Phenylalanylleucine

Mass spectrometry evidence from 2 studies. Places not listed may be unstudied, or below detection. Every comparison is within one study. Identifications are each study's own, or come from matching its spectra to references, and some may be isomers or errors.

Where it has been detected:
blood plasma (Homo sapiens) [1 study]
blood serum (Homo sapiens) [1 study]
red blood cells (Homo sapiens) [1 study]